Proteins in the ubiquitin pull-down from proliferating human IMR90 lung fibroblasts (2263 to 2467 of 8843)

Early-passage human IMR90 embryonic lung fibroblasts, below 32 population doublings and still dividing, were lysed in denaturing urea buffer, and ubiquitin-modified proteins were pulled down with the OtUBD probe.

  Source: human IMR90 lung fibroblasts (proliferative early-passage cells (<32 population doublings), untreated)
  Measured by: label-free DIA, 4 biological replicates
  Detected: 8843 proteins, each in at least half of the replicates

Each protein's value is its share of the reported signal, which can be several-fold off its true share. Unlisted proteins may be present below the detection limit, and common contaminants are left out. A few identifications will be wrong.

2263. NDOR1 (NADPH-dependent diflavin oxidoreductase 1) [54 ppm]
2264. VPS4A (Vacuolar protein sorting-associated protein 4A) [54 ppm]
2265. TES (Testin) [54 ppm]
2266. SH3GLB1 (Endophilin-B1) [54 ppm]
2267. LSM2 (U6 snRNA-associated Sm-like protein LSm2) [54 ppm]
2268. PREP (Prolyl endopeptidase) [54 ppm]
2269. TTC39C (Tetratricopeptide repeat protein 39C) [54 ppm]
2270. RFC4 (Replication factor C subunit 4) [53 ppm]
2271. RTL8C (Retrotransposon Gag-like protein 8C) [53 ppm]
2272. TRMT6 (tRNA (adenine(58)-N(1))-methyltransferase non-catalytic subunit TRM6) [53 ppm]
2273. PMPCB (Mitochondrial-processing peptidase subunit beta) [53 ppm]
2274. COX20 (Cytochrome c oxidase assembly protein COX20, mitochondrial) [53 ppm]
2275. PVR (PVR cell adhesion molecule) [53 ppm]
2276. NUDCD1 (NudC domain-containing protein 1) [53 ppm]
2277. TMEM30A (Cell cycle control protein 50A) [53 ppm]
2278. TK1 (Thymidine kinase, cytosolic) [53 ppm]
2279. XIAP (E3 ubiquitin-protein ligase XIAP) [53 ppm]
2280. CCDC124 (Coiled-coil domain-containing protein 124) [53 ppm]
2281. TCIRG1 (V-type proton ATPase 116 kDa subunit a 3) [53 ppm]
2282. RNASEH2A (Ribonuclease H2 subunit A) [53 ppm]
2283. CYB5R1 (NADH-cytochrome b5 reductase 1) [53 ppm]
2284. PFDN6 (Prefoldin subunit 6) [53 ppm]
2285. CRNKL1 (Crooked neck-like protein 1) [53 ppm]
2286. PTPN14 (Tyrosine-protein phosphatase non-receptor type 14) [53 ppm]
2287. ZC3H13 (Zinc finger CCCH-type containing 13) [53 ppm]
2288. KIF2C (Kinesin-like protein KIF2C) [53 ppm]
2289. TRMT112 (Multifunctional methyltransferase subunit TRM112-like protein) [53 ppm]
2290. PHIP (PH-interacting protein) [53 ppm]
2291. NUP155 (Nuclear pore complex protein Nup155) [53 ppm]
2292. PRPSAP1 (Phosphoribosyl pyrophosphate synthase-associated protein 1) [53 ppm]
2293. CISD2 (CDGSH iron-sulfur domain-containing protein 2) [53 ppm]
2294. MRPS34 (Small ribosomal subunit protein mS34) [53 ppm]
2295. TSG101 (Tumor susceptibility gene 101 protein) [52 ppm]
2296. USP4 (Ubiquitin carboxyl-terminal hydrolase 4) [52 ppm]
2297. MTR (Methionine synthase) [52 ppm]
2298. RPA3 (Replication protein A 14 kDa subunit) [52 ppm]
2299. STX2 (Syntaxin-2) [52 ppm]
2300. GTF3C5 (General transcription factor 3C polypeptide 5) [52 ppm]
2301. DERL1 (Derlin-1) [52 ppm]
2302. ELOA (Elongin-A) [52 ppm]
2303. NAT10 (RNA cytidine acetyltransferase) [52 ppm]
2304. PWP1 (Periodic tryptophan protein 1 homolog) [52 ppm]
2305. CCDC12 (Coiled-coil domain-containing protein 12) [52 ppm]
2306. FAP (Prolyl endopeptidase FAP) [52 ppm]
2307. PDK1 ([Pyruvate dehydrogenase (acetyl-transferring)] kinase isozyme 1, mitochondrial) [52 ppm]
2308. COMMD8 (COMM domain-containing protein 8) [52 ppm]
2309. RAB34 (Ras-related protein Rab-34) [52 ppm]
2310. ARHGEF28 (Rho guanine nucleotide exchange factor 28) [52 ppm]
2311. FAM50A (Protein FAM50A) [52 ppm]
2312. VAMP3 (Vesicle-associated membrane protein 3) [52 ppm]
2313. MRPL3 (Large ribosomal subunit protein uL3m) [52 ppm]
2314. TSNAX (Translin-associated protein X) [52 ppm]
2315. ADPGK (ADP-dependent glucokinase) [52 ppm]
2316. PITPNA (Phosphatidylinositol transfer protein alpha isoform) [52 ppm]
2317. CNOT4 (CCR4-NOT transcription complex subunit 4) [52 ppm]
2318. ZC3HAV1 (Zinc finger CCCH-type containing, antiviral 1) [52 ppm]
2319. CPSF7 (Cleavage and polyadenylation specificity factor subunit 7) [52 ppm]
2320. ARGLU1 (Arginine and glutamate-rich protein 1) [52 ppm]
2321. ATP5MK (ATP synthase F(0) complex subunit k, mitochondrial) [52 ppm]
2322. APPL2 (DCC-interacting protein 13-beta) [52 ppm]
2323. PMVK (Phosphomevalonate kinase) [52 ppm]
2324. ITM2B (Integral membrane protein 2B) [52 ppm]
2325. HERC2 (E3 ubiquitin-protein ligase HERC2) [52 ppm]
2326. GCDH (Glutaryl-CoA dehydrogenase, mitochondrial) [52 ppm]
2327. TIMM44 (Mitochondrial import inner membrane translocase subunit TIM44) [52 ppm]
2328. TMPPE (Transmembrane protein with metallophosphoesterase domain) [51 ppm]
2329. UFC1 (Ubiquitin-fold modifier-conjugating enzyme 1) [51 ppm]
2330. CSTF2T (Cleavage stimulation factor subunit 2 tau variant) [51 ppm]
2331. SWAP70 (Switch-associated protein 70) [51 ppm]
2332. PDXDC1 (Pyridoxal-dependent decarboxylase domain-containing protein 1) [51 ppm]
2333. POLR1D (DNA-directed RNA polymerases I and III subunit RPAC2) [51 ppm]
2334. GXYLT1 (Glucoside xylosyltransferase 1) [51 ppm]
2335. FIS1 (Mitochondrial fission 1 protein) [51 ppm]
2336. SNX9 (Sorting nexin-9) [51 ppm]
2337. NIF3L1 (NIF3-like protein 1) [51 ppm]
2338. GALNS (N-acetylgalactosamine-6-sulfatase) [51 ppm]
2339. GAS6 (Growth arrest-specific protein 6) [51 ppm]
2340. MCAT (Malonyl-CoA-acyl carrier protein transacylase, mitochondrial) [51 ppm]
2341. IVD (Isovaleryl-CoA dehydrogenase, mitochondrial) [51 ppm]
2342. DNM3 (Dynamin-3) [51 ppm]
2343. WDR43 (WD repeat-containing protein 43) [51 ppm]
2344. GOLGA3 (Golgin subfamily A member 3) [51 ppm]
2345. NDUFAB1 (Acyl carrier protein, mitochondrial) [51 ppm]
2346. HDAC2 (Histone deacetylase 2) [51 ppm]
2347. TPRG1L (Tumor protein p63-regulated gene 1-like protein) [50 ppm]
2348. OXCT1 (Succinyl-CoA:3-ketoacid coenzyme A transferase 1, mitochondrial) [50 ppm]
2349. MPZL1 (Myelin protein zero-like protein 1) [50 ppm]
2350. PHPT1 (14 kDa phosphohistidine phosphatase) [50 ppm]
2351. FZD7 (Frizzled-7) [50 ppm]
2352. TOM1L1 (TOM1-like protein 1) [50 ppm]
2353. UMPS (Uridine 5'-monophosphate synthase) [50 ppm]
2354. SFXN3 (Sideroflexin-3) [50 ppm]
2355. JAK1 (Tyrosine-protein kinase JAK1) [50 ppm]
2356. ZC3H15 (Zinc finger CCCH domain-containing protein 15) [50 ppm]
2357. RPA1 (Replication protein A 70 kDa DNA-binding subunit) [50 ppm]
2358. TYMS (Thymidylate synthase) [50 ppm]
2359. ERLIN1 (Erlin-1) [50 ppm]
2360. RNF114 (E3 ubiquitin-protein ligase RNF114) [50 ppm]
2361. NUP133 (Nuclear pore complex protein Nup133) [50 ppm]
2362. HS2ST1 (Heparan sulfate 2-O-sulfotransferase 1) [50 ppm]
2363. METTL26 (Methyltransferase-like 26) [50 ppm]
2364. SCAF11 (Protein SCAF11) [50 ppm]
2365. XRN2 (5'-3' exoribonuclease 2) [50 ppm]
2366. MARCKSL1 (MARCKS-related protein) [50 ppm]
2367. FOCAD (Focadhesin) [50 ppm]
2368. BROX (BRO1 domain-containing protein BROX) [50 ppm]
2369. HAUS2 (HAUS augmin-like complex subunit 2) [50 ppm]
2370. LRP10 (Low-density lipoprotein receptor-related protein 10) [50 ppm]
2371. IMPA1 (Inositol monophosphatase 1) [50 ppm]
2372. OSBPL8 (Oxysterol-binding protein-related protein 8) [50 ppm]
2373. HMGA2 (High mobility group AT-hook 2) [50 ppm]
2374. SMAP2 (Stromal membrane-associated protein 2) [50 ppm]
2375. SAMHD1 (Deoxynucleoside triphosphate triphosphohydrolase SAMHD1) [50 ppm]
2376. SEPHS1 (Selenide, water dikinase 1) [50 ppm]
2377. CDR2 (Cerebellar degeneration-related protein 2) [50 ppm]
2378. NDUFA5 (NADH dehydrogenase [ubiquinone] 1 alpha subcomplex subunit 5) [50 ppm]
2379. DHRS4 (Dehydrogenase/reductase SDR family member 4) [50 ppm]
2380. PTP4A2 (Protein tyrosine phosphatase type IVA 2) [50 ppm]
2381. ZPR1 (Zinc finger protein ZPR1) [50 ppm]
2382. NT5DC2 (5'-nucleotidase domain-containing protein 2) [50 ppm]
2383. CHMP5 (Charged multivesicular body protein 5) [50 ppm]
2384. ACIN1 (Apoptotic chromatin condensation inducer in the nucleus) [50 ppm]
2385. GREM1 (Gremlin-1) [50 ppm]
2386. WBP2 (WW domain binding protein 2) [50 ppm]
2387. ARFIP1 (Arfaptin-1) [49 ppm]
2388. ATP5F1E/ATP5F1EP2 (ATP synthase F(1) complex subunit epsilon, mitochondrial) [49 ppm]
2389. RTF1 (RNA polymerase-associated protein RTF1 homolog) [49 ppm]
2390. KIF15 (Kinesin-like protein KIF15) [49 ppm]
2391. NFS1 (Cysteine desulfurase) [49 ppm]
2392. HIP1 (Huntingtin-interacting protein 1) [49 ppm]
2393. PCYT1A (Choline-phosphate cytidylyltransferase A) [49 ppm]
2394. NIFK (MKI67 FHA domain-interacting nucleolar phosphoprotein) [49 ppm]
2395. SNX5 (Sorting nexin-5) [49 ppm]
2396. ASL (Argininosuccinate lyase) [49 ppm]
2397. LXN (Latexin) [49 ppm]
2398. DOCK10 (Dedicator of cytokinesis protein 10) [49 ppm]
2399. CHCHD2 (Coiled-coil-helix-coiled-coil-helix domain-containing protein 2) [49 ppm]
2400. SMARCA4 (SWI/SNF-related matrix-associated actin-dependent regulator of chromatin subfamily A member 4) [49 ppm]
2401. NFIC (Nuclear factor 1 C-type) [49 ppm]
2402. ACOT1 (Acyl-coenzyme A thioesterase 1) [49 ppm]
2403. MET (Hepatocyte growth factor receptor) [49 ppm]
2404. TPBG (Trophoblast glycoprotein) [49 ppm]
2405. CAV2 (Caveolin-2) [49 ppm]
2406. MRPL24 (Large ribosomal subunit protein uL24m) [49 ppm]
2407. PRKAA1 (5'-AMP-activated protein kinase catalytic subunit alpha-1) [49 ppm]
2408. UBTF (Nucleolar transcription factor 1) [49 ppm]
2409. PNN (Pinin) [49 ppm]
2410. PPP1R13L (RelA-associated inhibitor) [49 ppm]
2411. PFKFB3 (6-phosphofructo-2-kinase/fructose-2,6-bisphosphatase 3) [49 ppm]
2412. CASP3 (Caspase-3) [48 ppm]
2413. TOMM20 (Mitochondrial import receptor subunit TOM20 homolog) [48 ppm]
2414. LMOD1 (Leiomodin-1) [48 ppm]
2415. SOS1 (Son of sevenless homolog 1) [48 ppm]
2416. SEC62 (Translocation protein SEC62) [48 ppm]
2417. CHMP3 (Charged multivesicular body protein 3) [48 ppm]
2418. MFAP1 (Microfibrillar-associated protein 1) [48 ppm]
2419. CAT (Catalase) [48 ppm]
2420. CAMK2G (Calcium/calmodulin-dependent protein kinase type II subunit gamma) [48 ppm]
2421. NDUFA8 (NADH dehydrogenase [ubiquinone] 1 alpha subcomplex subunit 8) [48 ppm]
2422. SMNDC1 (Survival of motor neuron-related-splicing factor 30) [48 ppm]
2423. RAP2B (Ras-related protein Rap-2b) [48 ppm]
2424. ANLN (Anillin) [48 ppm]
2425. AKT1S1 (Proline-rich AKT1 substrate 1) [48 ppm]
2426. NDUFC2 (NADH dehydrogenase [ubiquinone] 1 subunit C2) [48 ppm]
2427. DIS3 (Exosome complex exonuclease RRP44) [48 ppm]
2428. SYAP1 (Synapse-associated protein 1) [48 ppm]
2429. DYNLT1 (Dynein light chain Tctex-type 1) [48 ppm]
2430. OSBPL9 (Oxysterol-binding protein-related protein 9) [48 ppm]
2431. SUPT5H (Transcription elongation factor SPT5) [48 ppm]
2432. ECH1 (Delta(3,5)-Delta(2,4)-dienoyl-CoA isomerase, mitochondrial) [48 ppm]
2433. MSMO1 (Methylsterol monooxygenase 1) [48 ppm]
2434. FGF2 (Fibroblast growth factor 2) [48 ppm]
2435. VKORC1L1 (vitamin-K-epoxide reductase (warfarin-sensitive)) [48 ppm]
2436. ATAD1 (Outer mitochondrial transmembrane helix translocase) [48 ppm]
2437. GOLGA4 (Golgin A4) [48 ppm]
2438. LRRC40 (Leucine-rich repeat-containing protein 40) [48 ppm]
2439. SGK3 (Serine/threonine-protein kinase Sgk3) [48 ppm]
2440. CDK2 (Cyclin-dependent kinase 2) [48 ppm]
2441. TP53I3 (Quinone oxidoreductase PIG3) [48 ppm]
2442. NF1 (Neurofibromin) [48 ppm]
2443. PRPF3 (U4/U6 small nuclear ribonucleoprotein Prp3) [48 ppm]
2444. SLC2A3 (Solute carrier family 2, facilitated glucose transporter member 3) [48 ppm]
2445. RP2 (Protein XRP2) [48 ppm]
2446. HPS3 (BLOC-2 complex member HPS3) [48 ppm]
2447. POLR2C (DNA-directed RNA polymerase II subunit RPB3) [47 ppm]
2448. C11orf98 (Uncharacterized protein C11orf98) [47 ppm]
2449. CHD8 (Chromodomain-helicase-DNA-binding protein 8) [47 ppm]
2450. SETD1B (Histone-lysine N-methyltransferase SETD1B) [47 ppm]
2451. KPNA1 (Importin subunit alpha-5) [47 ppm]
2452. B4DLN1 (Mitochondrial dicarboxylate carrier) [47 ppm]
2453. FHL1 (Four and a half LIM domains protein 1) [47 ppm]
2454. ZDHHC17 (Palmitoyltransferase ZDHHC17) [47 ppm]
2455. NUP214 (Nuclear pore complex protein Nup214) [47 ppm]
2456. TIGAR (Fructose-2,6-bisphosphatase TIGAR) [47 ppm]
2457. KIF20A (Kinesin-like protein KIF20A) [47 ppm]
2458. APOE (Apolipoprotein E) [47 ppm]
2459. DOP1B (Protein DOP1B) [47 ppm]
2460. DPP9 (Dipeptidyl peptidase 9) [47 ppm]
2461. LARP4B (La-related protein 4B) [47 ppm]
2462. NUP160 (Nuclear pore complex protein Nup160) [47 ppm]
2463. LSM8 (U6 snRNA-associated Sm-like protein LSm8) [47 ppm]
2464. WDR44 (WD repeat-containing protein 44) [47 ppm]
2465. PLPBP (Pyridoxal phosphate homeostasis protein) [47 ppm]
2466. SRXN1 (Sulfiredoxin-1) [47 ppm]
2467. SPECC1L (Cytospin-A) [47 ppm]